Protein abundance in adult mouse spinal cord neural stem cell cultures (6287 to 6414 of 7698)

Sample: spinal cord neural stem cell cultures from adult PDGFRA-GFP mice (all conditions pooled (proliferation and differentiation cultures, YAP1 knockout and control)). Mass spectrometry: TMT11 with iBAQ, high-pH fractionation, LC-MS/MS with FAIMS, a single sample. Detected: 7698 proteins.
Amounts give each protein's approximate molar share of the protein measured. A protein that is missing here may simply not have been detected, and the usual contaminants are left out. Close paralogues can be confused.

rank,symbol,description,share (ppm)
6287,Sh3bp5l,SH3 domain-binding protein 5-like,1.3
6288,Mical1,[F-actin]-monooxygenase MICAL1,1.3
6289,Znf865,Zinc finger protein 865,1.3
6290,Ylpm1,YLP motif-containing protein 1,1.3
6291,Fam83d,Protein FAM83D,1.3
6292,Pogk,Pogo transposable element with KRAB domain,1.3
6293,Slc24a3,Sodium/potassium/calcium exchanger 3,1.3
6294,Tmppe,Transmembrane protein with metallophosphoesterase domain,1.3
6295,Kifbp,KIF-binding protein,1.3
6296,Ggt7,Glutathione hydrolase 7,1.3
6297,Dusp7,Dual specificity protein phosphatase 7,1.3
6298,Hspbap1,HSPB1-associated protein 1,1.3
6299,Capn7,Calpain-7,1.2
6300,Map7d2,MAP7 domain-containing protein 2,1.2
6301,Ctu2,Cytoplasmic tRNA 2-thiolation protein 2,1.2
6302,Tsen2,tRNA-splicing endonuclease subunit Sen2,1.2
6303,Dhx32,Putative pre-mRNA-splicing factor ATP-dependent RNA helicase DHX32,1.2
6304,Dhx8,ATP-dependent RNA helicase DHX8,1.2
6305,Utp14b,U3 small nucleolar RNA-associated protein 14 homolog B,1.2
6306,Wipf1,WAS/WASL-interacting protein family member 1,1.2
6307,Flrt3,Leucine-rich repeat transmembrane protein FLRT3,1.2
6308,Wscd1,Sialate:O-sulfotransferase 1,1.2
6309,Idua,Alpha-L-iduronidase,1.2
6310,Ints15,Integrator complex subunit 15,1.2
6311,Smg5,Nonsense-mediated mRNA decay factor SMG5,1.2
6312,Gnl3,Guanine nucleotide-binding protein-like 3,1.2
6313,Cfap300,Cilia- and flagella-associated protein 300,1.2
6314,Trub2,"Pseudouridylate synthase TRUB2, mitochondrial",1.2
6315,Tcirg1,V-type proton ATPase subunit a,1.2
6316,Sun1,SUN domain-containing protein 1,1.2
6317,Flcn,Folliculin,1.2
6318,Smcr8,Guanine nucleotide exchange protein SMCR8,1.2
6319,Phykpl,5-phosphohydroxy-L-lysine phospho-lyase,1.2
6320,Mid2,Probable E3 ubiquitin-protein ligase MID2,1.2
6321,Bbox1,Gamma-butyrobetaine dioxygenase,1.2
6322,Atp9a,Probable phospholipid-transporting ATPase IIA,1.2
6323,Slc38a10,Solute carrier family 38 member 10,1.2
6324,Igsf21,Immunoglobulin superfamily member 21,1.2
6325,Pnkd,Probable thioesterase PNKD,1.2
6326,Mnat1,CDK-activating kinase assembly factor MAT1,1.2
6327,Znfx1,NFX1-type zinc finger-containing protein 1,1.2
6328,Mycbp2,E3 ubiquitin-protein ligase MYCBP2,1.2
6329,Cry1,Cryptochrome-1,1.2
6330,Itprip,"Inositol 1,4,5-trisphosphate receptor-interacting protein",1.2
6331,Klhdc3,Kelch domain-containing protein 3,1.2
6332,Iftap,Intraflagellar transport-associated protein,1.2
6333,Ibtk,Inhibitor of Bruton tyrosine kinase,1.2
6334,F3,Tissue factor,1.2
6335,Fat4,Protocadherin Fat 4,1.2
6336,Golph3l,Golgi phosphoprotein 3-like,1.2
6337,Ldb1,LIM domain-binding protein 1,1.2
6338,Fam174a,Membrane protein FAM174A,1.2
6339,Dlg4,Disks large homolog 4,1.2
6340,Gpatch4,G patch domain-containing protein 4,1.2
6341,Prelp,Prolargin,1.2
6342,Fbxl6,F-box/LRR-repeat protein 6,1.2
6343,Virma,Protein virilizer homolog,1.2
6344,Gins1,DNA replication complex GINS protein PSF1,1.2
6345,Gas2l1,GAS2-like protein 1,1.2
6346,Dnttip2,Deoxynucleotidyltransferase terminal-interacting protein 2,1.2
6347,Osmr,Oncostatin-M-specific receptor subunit beta,1.2
6348,Ubxn8,UBX domain-containing protein 8,1.2
6349,Plpp6,Polyisoprenoid diphosphate/phosphate phosphohydrolase PLPP6,1.2
6350,C2cd2,C2 domain-containing protein 2,1.2
6351,Peli2,E3 ubiquitin-protein ligase pellino homolog 2,1.2
6352,Ntan1,Protein N-terminal asparagine amidohydrolase,1.2
6353,Sirt1,NAD-dependent protein deacetylase sirtuin-1,1.2
6354,Mon1b,Vacuolar fusion protein MON1 homolog B,1.2
6355,Ankrd54,Ankyrin repeat domain-containing protein 54,1.2
6356,Lrrc4c,Leucine-rich repeat-containing protein 4C,1.2
6357,Wdr53,WD repeat-containing protein 53,1.2
6358,Dcaf13,DDB1- and CUL4-associated factor 13,1.2
6359,Plekha1,Pleckstrin homology domain-containing family A member 1,1.2
6360,Haus8,HAUS augmin-like complex subunit 8,1.2
6361,Brd9,Bromodomain-containing protein 9,1.2
6362,N4bp2l2,NEDD4-binding protein 2-like 2,1.2
6363,Cyp2j9,unspecific monooxygenase,1.2
6364,Tsr3,18S rRNA aminocarboxypropyltransferase,1.2
6365,Rhobtb3,Rho-related BTB domain-containing protein 3,1.2
6366,Zfyve16,Zinc finger FYVE domain-containing protein 16,1.2
6367,Trmt10a,tRNA methyltransferase 10 homolog A,1.2
6368,Asdurf,Asnsd1 upstream reading frame,1.2
6369,Map4k3,Mitogen-activated protein kinase kinase kinase kinase 3,1.2
6370,Sgtb,Small glutamine-rich tetratricopeptide repeat-containing protein beta,1.2
6371,Nol8,Nucleolar protein 8,1.2
6372,Prmt9,Protein arginine N-methyltransferase 9,1.2
6373,Engase,Cytosolic endo-beta-N-acetylglucosaminidase,1.2
6374,Gpat4,Glycerol-3-phosphate acyltransferase 4,1.2
6375,Adam19,Disintegrin and metalloproteinase domain-containing protein 19,1.1
6376,Pomgnt2,"Protein O-linked-mannose beta-1,4-N-acetylglucosaminyltransferase 2",1.1
6377,Ckap2l,Cytoskeleton-associated protein 2-like,1.1
6378,Tube1,Tubulin epsilon chain,1.1
6379,Gorasp1,Golgi reassembly-stacking protein 1,1.1
6380,Fhit,Bis(5'-adenosyl)-triphosphatase,1.1
6381,Cenpu,Centromere protein U,1.1
6382,Zbtb14,Zinc finger and BTB domain-containing protein 14,1.1
6383,Sipa1l3,Signal-induced proliferation-associated 1-like protein 3,1.1
6384,Gab2,GRB2-associated-binding protein 2,1.1
6385,Ksr1,Kinase suppressor of Ras 1,1.1
6386,Nr2f2,COUP transcription factor 2,1.1
6387,Dlg3,Disks large homolog 3,1.1
6388,Otud7b,OTU domain-containing protein 7B,1.1
6389,Slc1a5,Neutral amino acid transporter B(0),1.1
6390,Slc25a35,Solute carrier family 25 member 35,1.1
6391,Pex1,Peroxisomal ATPase PEX1,1.1
6392,Nr2c2,Nuclear receptor subfamily 2 group C member 2,1.1
6393,Rnf146,E3 ubiquitin-protein ligase RNF146,1.1
6394,Usp45,Ubiquitin carboxyl-terminal hydrolase 45,1.1
6395,Zbtb11,Zinc finger and BTB domain-containing protein 11,1.1
6396,Mterf3,"Transcription termination factor 3, mitochondrial",1.1
6397,Sacs,Sacsin,1.1
6398,H6pd,GDH/6PGL endoplasmic bifunctional protein,1.1
6399,Znf740,Zinc finger protein 740,1.1
6400,Nom1,Nucleolar MIF4G domain-containing protein 1,1.1
6401,Zbtb1,Zinc finger and BTB domain-containing protein 1,1.1
6402,Zfyve27,Protrudin,1.1
6403,Mllt3,Protein AF-9,1.1
6404,Ccne1/Ccne2,G1/S-specific cyclin-E1,1.1
6405,Nherf2,Na(+)/H(+) exchange regulatory cofactor NHE-RF2,1.1
6406,Casp2,Caspase-2,1.1
6407,Urb1,Nucleolar pre-ribosomal-associated protein 1,1.1
6408,Gpbp1,Vasculin,1.1
6409,Kat8,Histone acetyltransferase KAT8,1.1
6410,Sncaip,Synphilin-1,1.1
6411,Hmmr,Hyaluronan mediated motility receptor,1.1
6412,Tnfrsf21,Tumor necrosis factor receptor superfamily member 21,1.1
6413,Arhgap26,Rho GTPase-activating protein 26,1.1
6414,Fbxw11,F-box/WD repeat-containing protein 11,1.1